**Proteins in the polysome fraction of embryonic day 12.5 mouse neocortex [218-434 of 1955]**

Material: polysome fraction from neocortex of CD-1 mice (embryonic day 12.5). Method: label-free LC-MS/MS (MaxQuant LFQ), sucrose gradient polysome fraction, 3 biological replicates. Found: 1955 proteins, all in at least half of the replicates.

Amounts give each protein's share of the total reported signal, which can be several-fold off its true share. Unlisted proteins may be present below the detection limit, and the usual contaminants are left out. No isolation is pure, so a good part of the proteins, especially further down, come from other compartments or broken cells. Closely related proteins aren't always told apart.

symbol	protein	amount (ppm)
Tmed10	Transmembrane emp24 domain-containing protein 10	590
Ncbp1	Nuclear cap-binding protein subunit 1	590
Top1	DNA topoisomerase 1	580
Vapa	Vesicle-associated membrane protein-associated protein A	580
Atp13a1	Endoplasmic reticulum transmembrane helix translocase	570
Skic2	Superkiller complex protein 2	570
Psma7	Proteasome subunit alpha type-7	570
Elavl2	ELAV-like protein	570
Myh9	Myosin-9	560
Atp5pb	ATP synthase peripheral stalk subunit b, mitochondrial	560
Atp1a1	Sodium/potassium-transporting ATPase subunit alpha-1	560
Psma5	Proteasome subunit alpha type-5	550
Rsl1d1	Ribosomal L1 domain-containing protein 1	550
Nnt	NAD(P) transhydrogenase, mitochondrial	550
Slc25a12	Electrogenic aspartate/glutamate antiporter SLC25A12, mitochondrial	550
Mtcl3	Microtubule cross-linking factor 3	550
Tmem43	Transmembrane protein 43	550
Eif3l	Eukaryotic translation initiation factor 3 subunit L	550
Mrpl12	Large ribosomal subunit protein bL12m	540
Sptan1	Spectrin alpha chain, non-erythrocytic 1	530
Atp6v0a1	V-type proton ATPase 116 kDa subunit a 1	530
Canx	Calnexin	530
Top2a	DNA topoisomerase 2-alpha	530
Ptk7	Inactive tyrosine-protein kinase 7	520
Gnl3	Guanine nucleotide-binding protein-like 3	520
H4c1	Histone H4	520
Clint1	Clathrin interactor 1	520
Psma6	Proteasome subunit alpha type-6	520
Ndufs7	NADH dehydrogenase [ubiquinone] iron-sulfur protein 7, mitochondrial	520
Uqcrq	Cytochrome b-c1 complex subunit 8	520
Cep131	Centrosomal protein of 131 kDa	510
Psma4	Proteasome subunit alpha type-4	510
G3bp2	Ras GTPase-activating protein-binding protein 2	500
Eif3e	Eukaryotic translation initiation factor 3 subunit E	500
Gpc4	Glypican-4	500
Psma3	Proteasome subunit alpha type-3	490
Ilf2	Interleukin enhancer-binding factor 2	490
Psmd1	26S proteasome non-ATPase regulatory subunit 1	490
Hspa5	Endoplasmic reticulum chaperone BiP	480
Tecr	Very-long-chain enoyl-CoA reductase	480
Syne2	Nesprin-2	480
Ddx6	Probable ATP-dependent RNA helicase DDX6	470
Eif2s1	Eukaryotic translation initiation factor 2 subunit 1	470
Ndufb10	NADH dehydrogenase [ubiquinone] 1 beta subcomplex subunit 10	470
Gtpbp4	GTP-binding protein 4	470
Etf1	Eukaryotic peptide chain release factor subunit 1	460
Gnb2	Guanine nucleotide-binding protein G(I)/G(S)/G(T) subunit beta-2	460
Atp6v1a	V-type proton ATPase catalytic subunit A	460
Psmd2	26S proteasome non-ATPase regulatory subunit 2	460
Stau1	Double-stranded RNA-binding protein Staufen homolog 1	460
Mrto4	mRNA turnover protein 4 homolog	440
Ndufs5	NADH dehydrogenase [ubiquinone] iron-sulfur protein 5	440
Ncam1	Neural cell adhesion molecule 1	440
Kidins220	Kinase D-interacting substrate of 220 kDa	440
Ndufa6	NADH dehydrogenase [ubiquinone] 1 alpha subcomplex subunit 6	440
Psmd11	26S proteasome non-ATPase regulatory subunit 11	440
Caprin1	Caprin-1	430
Ndufa13	NADH dehydrogenase [ubiquinone] 1 alpha subcomplex subunit 13	430
Psmc2	26S proteasome regulatory subunit 7	430
Hp1bp3	Heterochromatin protein 1-binding protein 3	430
Prpf8	Pre-mRNA-processing-splicing factor 8	430
Ndufab1	Acyl carrier protein, mitochondrial	430
Eif3g	Eukaryotic translation initiation factor 3 subunit G	430
Actr1a	Alpha-centractin	430
Msi1	RNA-binding protein Musashi homolog 1	430
Psmd3	26S proteasome non-ATPase regulatory subunit 3	430
Vars1	Valine--tRNA ligase	420
Rab6a	Ras-related protein Rab-6A	410
Slc3a2	Amino acid transporter heavy chain SLC3A2	410
Mki67	Proliferation marker protein Ki-67	410
Dbn1	Drebrin	410
Snrnp200	U5 small nuclear ribonucleoprotein 200 kDa helicase	410
Elavl3	ELAV-like protein 3	410
Psmb6	Proteasome subunit beta type-6	400
Psmb2	Proteasome subunit beta type-2	400
Eif3i	Eukaryotic translation initiation factor 3 subunit I	400
Faf2	FAS-associated factor 2	400
Ctnna1	Catenin alpha-1	400
Mars1	Methionine--tRNA ligase, cytoplasmic	400
Ccdc47	PAT complex subunit CCDC47	390
Samm50	Sorting and assembly machinery component 50 homolog	390
Flot2	Flotillin-2	390
Cxadr	Coxsackievirus and adenovirus receptor homolog	380
Tubb4a	Tubulin beta-4A chain	380
Ubr4	E3 ubiquitin-protein ligase UBR4	380
Cnot1	CCR4-NOT transcription complex subunit 1	380
Hbb-y	Hemoglobin subunit epsilon-Y2	380
Rab7a	Ras-related protein Rab-7a	370
Ndufa5	NADH dehydrogenase [ubiquinone] 1 alpha subcomplex subunit 5	370
Qars1	Glutamine--tRNA ligase	370
Ndufs4	NADH dehydrogenase [ubiquinone] iron-sulfur protein 4, mitochondrial	370
Emc8	ER membrane protein complex subunit 8	370
Lrp1	Prolow-density lipoprotein receptor-related protein 1	370
Emc2	ER membrane protein complex subunit 2	370
Vapb	Vesicle-associated membrane protein-associated protein B	370
Eif3m	Eukaryotic translation initiation factor 3 subunit M	360
Banf1	Barrier-to-autointegration factor	360
Ppp2r1a	Serine/threonine-protein phosphatase 2A 65 kDa regulatory subunit A alpha isoform	360
H2ax	Histone H2AX	360
Eftud2	116 kDa U5 small nuclear ribonucleoprotein component	360
Ndufb7	NADH dehydrogenase [ubiquinone] 1 beta subcomplex subunit 7	360
Ndufs2	NADH dehydrogenase [ubiquinone] iron-sulfur protein 2, mitochondrial	350
Elavl1	ELAV-like protein 1	350
Eef1d	Elongation factor 1-delta	350
Plxnb2	Plexin-B2	350
Raly	RNA-binding protein Raly	350
G3bp1	Ras GTPase-activating protein-binding protein 1	350
Psmd6	26S proteasome non-ATPase regulatory subunit 6	350
Rab2a	Ras-related protein Rab-2A	340
Fth1	Ferritin heavy chain	340
Nop56	Nucleolar protein 56	340
Eif4a1	Eukaryotic initiation factor 4A-I	340
Hadhb	Trifunctional enzyme subunit beta, mitochondrial	340
Chchd3	MICOS complex subunit Mic19	340
Slc12a2	Solute carrier family 12 member 2	340
Psmd13	26S proteasome non-ATPase regulatory subunit 13	330
Copa	Coatomer subunit alpha	330
Psmc5	26S proteasome regulatory subunit 8	330
Pgrmc1	Membrane-associated progesterone receptor component 1	330
Psmc1	26S proteasome regulatory subunit 4	330
Ccdc124	Coiled-coil domain-containing protein 124	330
Srp72	Signal recognition particle subunit SRP72	330
Ndufb4	NADH dehydrogenase [ubiquinone] 1 beta subcomplex subunit 4	320
Atp5pf	ATP synthase peripheral stalk subunit F6, mitochondrial	320
Ago1	Protein argonaute-1	320
Prps1	Ribose-phosphate pyrophosphokinase 1	320
Csnk2a1	Casein kinase II subunit alpha	320
Slc25a11	Mitochondrial 2-oxoglutarate/malate carrier protein	320
Stau2	Double-stranded RNA-binding protein Staufen homolog 2	320
Hnrnpu	Heterogeneous nuclear ribonucleoprotein U	320
Psma2	Proteasome subunit alpha type-2	320
Eif2s2	Eukaryotic translation initiation factor 2 subunit 2	320
Sfxn1	Sideroflexin-1	320
Flot1	Flotillin-1	320
Stt3a	Dolichyl-diphosphooligosaccharide--protein glycosyltransferase subunit STT3A	320
Ptprf	Receptor-type tyrosine-protein phosphatase F	320
Ndufa12	NADH dehydrogenase [ubiquinone] 1 alpha subcomplex subunit 12	310
Psmc4	26S proteasome regulatory subunit 6B	310
Myef2	Myelin expression factor 2	310
Ndufb8	NADH dehydrogenase [ubiquinone] 1 beta subcomplex subunit 8, mitochondrial	310
Tm9sf4	Transmembrane 9 superfamily member 4	310
Sdha	Succinate dehydrogenase [ubiquinone] flavoprotein subunit, mitochondrial	300
Ndufb5	NADH dehydrogenase [ubiquinone] 1 beta subcomplex subunit 5, mitochondrial	300
Psmb7	Proteasome subunit beta type-7	300
Sec63	Translocation protein SEC63 homolog	300
Bsg	Basigin	300
Ybx3	Y-box-binding protein 3	300
Emd	Emerin	300
Tomm22	Mitochondrial import receptor subunit TOM22 homolog	290
Nomo1	BOS complex subunit NOMO1	290
Dctn1	Dynactin subunit 1	290
Vcan	Versican core protein	290
Basp1	Brain acid soluble protein 1	290
Mtcl2	Microtubule cross-linking factor 2	290
Edc4	Enhancer of mRNA-decapping protein 4	290
Marcks	Myristoylated alanine-rich C-kinase substrate	290
Flna	Filamin-A	290
Ndufb9	NADH dehydrogenase [ubiquinone] 1 beta subcomplex subunit 9	290
Huwe1	E3 ubiquitin-protein ligase HUWE1	290
Hs2st1	Heparan sulfate 2-O-sulfotransferase 1	290
Ddx5	Probable ATP-dependent RNA helicase DDX5	290
Ndufs8	NADH dehydrogenase [ubiquinone] iron-sulfur protein 8, mitochondrial	290
Psmb3	Proteasome subunit beta type-3	290
Ctnna2	Catenin alpha-2	280
Nefm	Neurofilament medium polypeptide	280
Rab11b	Ras-related protein Rab-11B	280
Fxr2	FMR1 autosomal homolog 2	280
Ndufc2	NADH dehydrogenase [ubiquinone] 1 subunit C2	280
H3c2	Histone H3.2	280
Hnrnpul1	Heterogeneous nuclear ribonucleoprotein U-like protein 1	280
Abcd2	ATP-binding cassette sub-family D member 2	280
Calm3/Calm2/Calm1	Calmodulin-3	280
Gm20425		280
Prpf19	Pre-mRNA-processing factor 19	280
Plpp3	Phospholipid phosphatase 3	280
Por	NADPH--cytochrome P450 reductase	280
Sfrp1	Secreted frizzled-related protein 1	280
Psmc3	26S proteasome regulatory subunit 6A	270
Copb2	Coatomer subunit beta'	270
Srp68	Signal recognition particle subunit SRP68	270
Psmd12	26S proteasome non-ATPase regulatory subunit 12	270
Psmc6	26S proteasome regulatory subunit 10B	270
Tmed7	Transmembrane emp24 domain-containing protein 7	270
Osbpl8	Oxysterol-binding protein-related protein 8	270
Hnrnpf	Heterogeneous nuclear ribonucleoprotein F	270
Ruvbl2	RuvB-like 2	270
Gemin5	Gem-associated protein 5	270
Magoh	Protein mago nashi homolog	260
Hnrnpk	Heterogeneous nuclear ribonucleoprotein K	260
Atad1	Outer mitochondrial transmembrane helix translocase	260
Syncrip	Heterogeneous nuclear ribonucleoprotein Q	260
Mtch2	Mitochondrial carrier homolog 2	260
Atp6v1b2	V-type proton ATPase subunit B, brain isoform	250
H1-5	Histone H1.5	250
Eif3h	Eukaryotic translation initiation factor 3 subunit H	250
Hsp90aa1	Heat shock protein HSP 90-alpha	250
Stt3b	Dolichyl-diphosphooligosaccharide--protein glycosyltransferase subunit STT3B	250
Pex14	Peroxisomal membrane protein PEX14	250
Rab14	Ras-related protein Rab-14	250
Aimp1	Aminoacyl tRNA synthase complex-interacting multifunctional protein 1	250
Slc2a1	Solute carrier family 2, facilitated glucose transporter member 1	250
Lrrc59	Leucine-rich repeat-containing protein 59	240
Dhx29	ATP-dependent RNA helicase DHX29	240
Efnb1	Ephrin-B1	240
Cdc42	Cell division control protein 42 homolog	240
Eif3d	Eukaryotic translation initiation factor 3 subunit D	240
Tmed9	Transmembrane emp24 domain-containing protein 9	240
Strbp	Spermatid perinuclear RNA-binding protein	240
Kpnb1	Importin subunit beta-1	240
Atp5f1d	ATP synthase F(1) complex subunit delta, mitochondrial	240
Trp53i11	Tumor protein p53-inducible protein 11	240
Trmt1l	tRNA (guanine(27)-N(2))-dimethyltransferase	230
Ints1	Integrator complex subunit 1	230
Stoml2	Stomatin-like protein 2, mitochondrial	230
Slc12a7	Solute carrier family 12 member 7	230
Prrc2c	Protein PRRC2C	230
Psmb4	Proteasome subunit beta type-4	230